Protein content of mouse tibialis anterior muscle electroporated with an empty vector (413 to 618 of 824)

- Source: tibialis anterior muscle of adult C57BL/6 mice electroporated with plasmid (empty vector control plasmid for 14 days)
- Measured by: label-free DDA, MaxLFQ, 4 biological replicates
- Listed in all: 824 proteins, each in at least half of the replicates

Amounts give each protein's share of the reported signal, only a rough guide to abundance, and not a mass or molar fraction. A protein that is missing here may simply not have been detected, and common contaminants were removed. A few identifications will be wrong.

- Rplp2, Large ribosomal subunit protein P2: 58 ppm
- Gc, Vitamin D-binding protein: 58 ppm
- Vapa, Vesicle-associated membrane protein-associated protein A: 57 ppm
- Dpysl2, Dihydropyrimidinase-related protein 2: 57 ppm
- Dusp3, Dual specificity protein phosphatase 3: 57 ppm
- Gsn, Gelsolin: 57 ppm
- Mustn1, Musculoskeletal embryonic nuclear protein 1: 56 ppm
- Jsrp1, Junctional sarcoplasmic reticulum protein 1: 56 ppm
- Hibch, 3-hydroxyisobutyryl-CoA hydrolase, mitochondrial: 56 ppm
- Rps3, Small ribosomal subunit protein uS3: 56 ppm
- Aspn, Asporin: 56 ppm
- Cbr1, Carbonyl reductase [NADPH] 1: 55 ppm
- Tmem38a, Trimeric intracellular cation channel type A: 55 ppm
- Ndufb8, NADH dehydrogenase [ubiquinone] 1 beta subcomplex subunit 8, mitochondrial: 55 ppm
- Lypla1, Acyl-protein thioesterase 1: 54 ppm
- Ehd2, EH domain-containing protein 2: 54 ppm
- Qdpr, Dihydropteridine reductase: 54 ppm
- Nsfl1c, NSFL1 cofactor p47: 53 ppm
- Myl6, Myosin light polypeptide 6: 53 ppm
- Ahsg, Alpha-2-HS-glycoprotein: 53 ppm
- Capns1, Calpain small subunit 1: 52 ppm
- Fis1, Mitochondrial fission 1 protein: 52 ppm
- Lrpprc, Leucine-rich PPR motif-containing protein, mitochondrial: 52 ppm
- Fhl3, Four and a half LIM domains protein 3: 52 ppm
- Lamb2, Laminin subunit beta-2: 52 ppm
- Rps4x, Small ribosomal subunit protein eS4: 52 ppm
- Psma1, Proteasome subunit alpha type-1: 52 ppm
- Igkc, Immunoglobulin kappa constant: 52 ppm
- Kng1, Kininogen-1: 51 ppm
- Glrx3, Glutaredoxin-3: 51 ppm
- Cct5, T-complex protein 1 subunit epsilon: 51 ppm
- Camk2b, Calcium/calmodulin-dependent protein kinase type II subunit beta: 50 ppm
- Fgg, Fibrinogen gamma chain: 50 ppm
- Myoz2, Myozenin-2: 50 ppm
- Atox1, Copper transport protein ATOX1: 49 ppm
- Calu, Calumenin: 49 ppm
- Glud1, Glutamate dehydrogenase 1, mitochondrial: 49 ppm
- Eef1b, Elongation factor 1-beta: 49 ppm
- S100a6, Protein S100-A6: 49 ppm
- Hrc, Histidine rich calcium binding protein: 49 ppm
- Nutf2, Nuclear transport factor 2: 48 ppm
- Ywhab, 14-3-3 protein beta/alpha: 48 ppm
- Stip1, Stress-induced-phosphoprotein 1: 48 ppm
- Kgd4, Alpha-ketoglutarate dehydrogenase component 4: 47 ppm
- Rps7, Small ribosomal subunit protein eS7: 47 ppm
- Micos13, MICOS complex subunit MIC13: 47 ppm
- Anxa4, Annexin A4: 47 ppm
- Mpc2/Znf142, Mitochondrial pyruvate carrier 2: 47 ppm
- Ola1, Obg-like ATPase 1: 46 ppm
- Cand2, Cullin-associated NEDD8-dissociated protein 2: 46 ppm
- Naxe, NAD(P)H-hydrate epimerase: 46 ppm
- Apoo, MICOS complex subunit Mic26: 46 ppm
- Smpx, Small muscular protein: 45 ppm
- Rpl11, Large ribosomal subunit protein uL5: 45 ppm
- Lamb1, Laminin subunit beta-1: 45 ppm
- Samm50, Sorting and assembly machinery component 50 homolog: 45 ppm
- Plin4, Perilipin-4: 44 ppm
- Mtch2, Mitochondrial carrier homolog 2: 44 ppm
- Prkar2a, cAMP-dependent protein kinase type II-alpha regulatory subunit: 44 ppm
- Ankrd2, Ankyrin repeat domain-containing protein 2: 43 ppm
- Ube2v1, Ubiquitin-conjugating enzyme E2 variant 1: 43 ppm
- Ywhah, 14-3-3 protein eta: 43 ppm
- Rpl4, Large ribosomal subunit protein uL4: 42 ppm
- Arf1/Arf3/Arf2, ADP-ribosylation factor 1: 42 ppm
- Ndufb7, NADH dehydrogenase [ubiquinone] 1 beta subcomplex subunit 7: 42 ppm
- Speg, Striated muscle-specific serine/threonine-protein kinase: 42 ppm
- Psma4, Proteasome subunit alpha type-4: 42 ppm
- Rap1a/Rap1b, Ras-related protein Rap-1A: 41 ppm
- Ipo5, Importin-5: 41 ppm
- Smtnl2, Smoothelin-like protein 2: 41 ppm
- Tubb5, Tubulin beta-5 chain: 40 ppm
- Rdx, Radixin: 40 ppm
- Lgals3, Galectin-3: 40 ppm
- Prr33, Proline-rich protein 33: 39 ppm
- Pgam1, Phosphoglycerate mutase 1: 39 ppm
- Cd36, Platelet glycoprotein 4: 39 ppm
- Cndp2, Cytosolic non-specific dipeptidase: 39 ppm
- Gbe1, 1,4-alpha-glucan-branching enzyme: 38 ppm
- Atic, Bifunctional purine biosynthesis protein ATIC: 38 ppm
- Txnrd1, Thioredoxin reductase 1, cytoplasmic: 38 ppm
- Cavin4, Caveolae-associated protein 4: 38 ppm
- Pacsin3, Protein kinase C and casein kinase II substrate protein 3: 38 ppm
- Stat1, Signal transducer and activator of transcription 1: 38 ppm
- Gnb2/Gnb4, Guanine nucleotide-binding protein G(I)/G(S)/G(T) subunit beta-2: 38 ppm
- Ppp2ca/Ppp2cb, Serine/threonine-protein phosphatase 2A catalytic subunit alpha isoform: 37 ppm
- Me1, NADP-dependent malic enzyme: 37 ppm
- Pdia6, Protein disulfide-isomerase A6: 37 ppm
- Tln1, Talin-1: 36 ppm
- Bsg, Basigin: 36 ppm
- Tuba8, Tubulin alpha-8 chain: 36 ppm
- Gbp2, Guanylate-binding protein 2: 35 ppm
- B2m, Beta-2-microglobulin: 35 ppm
- Grhpr, Glyoxylate reductase/hydroxypyruvate reductase: 35 ppm
- Pfn2, Profilin-2: 35 ppm
- Canx, Calnexin: 35 ppm
- Rab10, Ras-related protein Rab-10: 35 ppm
- Anxa1, Annexin A1: 35 ppm
- Nol3, Nucleolar protein 3: 35 ppm
- Fbp2, Fructose-1,6-bisphosphatase isozyme 2: 35 ppm
- Ttr, Transthyretin: 34 ppm
- Taldo1, Transaldolase: 34 ppm
- Flna, Filamin-A: 34 ppm
- Pccb, Propionyl-CoA carboxylase beta chain, mitochondrial: 34 ppm
- Usp5, Ubiquitin carboxyl-terminal hydrolase 5: 34 ppm
- Tkt, Transketolase: 34 ppm
- Pabpc4, Polyadenylate-binding protein: 34 ppm
- Gbp6, Guanylate-binding protein 6: 33 ppm
- Wars1, Tryptophan--tRNA ligase, cytoplasmic: 33 ppm
- Acp1, Low molecular weight phosphotyrosine protein phosphatase: 33 ppm
- Psmc4, 26S proteasome regulatory subunit 6B: 33 ppm
- Nap1l4, Nucleosome assembly protein 1-like 4: 33 ppm
- Rps3a, Small ribosomal subunit protein eS1: 33 ppm
- Rps12, Small ribosomal subunit protein eS12: 33 ppm
- Psma2, Proteasome subunit alpha type-2: 32 ppm
- Hibadh, 3-hydroxyisobutyrate dehydrogenase, mitochondrial: 32 ppm
- Rab11b/Rab11a, Ras-related protein Rab-11B: 31 ppm
- Coro1a, Coronin-1A: 31 ppm
- Gart, Trifunctional purine biosynthetic protein adenosine-3: 31 ppm
- Rps8, Small ribosomal subunit protein eS8: 31 ppm
- Capn1, Calpain-1 catalytic subunit: 31 ppm
- Hnrnph1, Heterogeneous nuclear ribonucleoprotein H: 30 ppm
- Asrgl1, Isoaspartyl peptidase/L-asparaginase: 30 ppm
- Ppp3ca, Protein phosphatase 3 catalytic subunit alpha: 30 ppm
- Rps19, Small ribosomal subunit protein eS19: 30 ppm
- Cap1, Adenylyl cyclase-associated protein 1: 30 ppm
- Gpx4, Phospholipid hydroperoxide glutathione peroxidase GPX4: 30 ppm
- Ppp2r2a, Serine/threonine-protein phosphatase 2A 55 kDa regulatory subunit B alpha isoform: 30 ppm
- Arl6ip5, PRA1 family protein 3: 30 ppm
- Cdh13, Cadherin-13: 30 ppm
- Rpl15, Large ribosomal subunit protein eL15: 30 ppm
- Camk2g, Calcium/calmodulin-dependent protein kinase type II subunit gamma: 29 ppm
- Prkaca, cAMP-dependent protein kinase catalytic subunit alpha: 29 ppm
- Atp1b2, Sodium/potassium-transporting ATPase subunit beta-2: 29 ppm
- Hnrnpl, Heterogeneous nuclear ribonucleoprotein L: 29 ppm
- Rpn1, Dolichyl-diphosphooligosaccharide--protein glycosyltransferase subunit 1: 29 ppm
- Dync1h1, Cytoplasmic dynein 1 heavy chain 1: 29 ppm
- Rpl6, Large ribosomal subunit protein eL6: 29 ppm
- Crip1, Cysteine-rich protein 1: 29 ppm
- Ndufb3, NADH dehydrogenase [ubiquinone] 1 beta subcomplex subunit 3: 29 ppm
- Psmb1, Proteasome subunit beta type-1: 28 ppm
- Usp14, Ubiquitin carboxyl-terminal hydrolase 14: 28 ppm
- Ncl, Nucleolin: 28 ppm
- Dpt, Dermatopontin: 28 ppm
- Dhrs7c, Dehydrogenase/reductase SDR family member 7C: 28 ppm
- Sms, Spermine synthase: 28 ppm
- Slc25a5, ADP/ATP translocase 2: 27 ppm
- Eif4g1, Eukaryotic translation initiation factor 4 gamma 1: 27 ppm
- Gpx1, Glutathione peroxidase 1: 27 ppm
- Glrx, Glutaredoxin-1: 27 ppm
- Ndufb11, NADH dehydrogenase [ubiquinone] 1 beta subcomplex subunit 11, mitochondrial: 27 ppm
- Ppib, Peptidyl-prolyl cis-trans isomerase B: 27 ppm
- Psme2, Proteasome activator complex subunit 2: 27 ppm
- Anxa7, Annexin A7: 26 ppm
- Rpl9, Large ribosomal subunit protein uL6: 26 ppm
- Nt5c3a, Cytosolic 5'-nucleotidase 3A: 26 ppm
- Hnrnpa1, Heterogeneous nuclear ribonucleoprotein A1: 26 ppm
- Unc45b, Protein unc-45 homolog B: 26 ppm
- Myh15, Myosin, heavy chain 15: 26 ppm
- Eloc, Elongin-C: 26 ppm
- Cavin2, Caveolae-associated protein 2: 26 ppm
- Rbm3, RNA-binding protein 3: 25 ppm
- Eif3j1/Eif3j2, Eukaryotic translation initiation factor 3 subunit J-A: 25 ppm
- Gstm2, Glutathione S-transferase Mu 2: 25 ppm
- Psmc6, 26S proteasome regulatory subunit 10B: 25 ppm
- Psmb4, Proteasome subunit beta type-4: 25 ppm
- Pcca, Propionyl-CoA carboxylase alpha chain, mitochondrial: 25 ppm
- Eif4h, Eukaryotic translation initiation factor 4H: 25 ppm
- Marcks, Myristoylated alanine-rich C-kinase substrate: 25 ppm
- Map4, Microtubule-associated protein 4: 25 ppm
- Psmc3, 26S proteasome regulatory subunit 6A: 25 ppm
- Fxr1, RNA-binding protein FXR1: 25 ppm
- Col12a1, Collagen alpha-1(XII) chain: 25 ppm
- Skp1, S-phase kinase-associated protein 1: 24 ppm
- Tecr, Very-long-chain enoyl-CoA reductase: 24 ppm
- Actr3, Actin-related protein 3: 24 ppm
- Rps14, Small ribosomal subunit protein uS11: 24 ppm
- Mpi, Mannose-6-phosphate isomerase: 24 ppm
- S100a1, Protein S100-A1: 24 ppm
- Cdc42, Cell division control protein 42 homolog: 24 ppm
- Sh3bgrl3, SH3 domain-binding glutamic acid-rich-like protein 3: 24 ppm
- Suclg2, Succinate--CoA ligase [GDP-forming] subunit beta, mitochondrial: 24 ppm
- Psmb6, Proteasome subunit beta type-6: 24 ppm
- Myl4, Myosin light chain 4: 23 ppm
- Xirp1, Xin actin-binding repeat-containing protein 1: 23 ppm
- Synpo, Synaptopodin: 23 ppm
- Pdp1, [Pyruvate dehydrogenase [acetyl-transferring]]-phosphatase 1, mitochondrial: 23 ppm
- Psma6, Proteasome subunit alpha type-6: 23 ppm
- C1qbp, Complement component 1 Q subcomponent-binding protein, mitochondrial: 23 ppm
- Ppp3r1, Calcineurin subunit B type 1: 23 ppm
- Psmd1, 26S proteasome non-ATPase regulatory subunit 1: 23 ppm
- Mtx2, Metaxin-2: 22 ppm
- Eif4a2, Eukaryotic initiation factor 4A-II: 22 ppm
- Psma3, Proteasome subunit alpha type-3: 22 ppm
- Pafah1b1, Platelet-activating factor acetylhydrolase IB subunit beta: 22 ppm
- Kpnb1, Importin subunit beta-1: 22 ppm
- Rps13, Small ribosomal subunit protein uS15: 22 ppm
- Ndufa11, NADH dehydrogenase [ubiquinone] 1 alpha subcomplex subunit 11: 22 ppm
- Ddx1, ATP-dependent RNA helicase DDX1: 22 ppm
- Ech1, Delta(3,5)-Delta(2,4)-dienoyl-CoA isomerase, mitochondrial: 22 ppm
- Rpn2, Dolichyl-diphosphooligosaccharide--protein glycosyltransferase subunit 2: 22 ppm
- Rab7a, Ras-related protein Rab-7a: 22 ppm
- Nqo2, Ribosyldihydronicotinamide dehydrogenase [quinone]: 22 ppm
- Clic1, Chloride intracellular channel protein 1: 21 ppm
- Rpl8, Large ribosomal subunit protein uL2: 21 ppm
- Apool, MICOS complex subunit Mic27: 21 ppm
- Mvp, Major vault protein: 21 ppm